PPM1A (Protein phosphatase 1A), Equus caballus [A0A5F5Q2F8]

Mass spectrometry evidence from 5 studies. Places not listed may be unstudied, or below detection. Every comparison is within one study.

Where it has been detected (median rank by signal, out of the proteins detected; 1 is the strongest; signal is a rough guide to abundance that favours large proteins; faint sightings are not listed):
superficial digital flexor tendon  rank 1500 of 4600 (1 study)
common digital extensor tendon  rank 1600 of 3800 (1 study)
right atrium  rank 1600 of 3900 (2 studies, 1500 to 1700)
left ventricle  rank 1600 of 3600 (2 studies, 1400 to 1700)
right ventricle  rank 1900 of 4600 (1 study)
deep digital flexor tendon  rank 1800 of 3900 (1 study)
left atrium  rank 1700 of 3100 (3 studies, 1000 to 1700)
articular cartilage  rank 2000 of 3000 (1 study)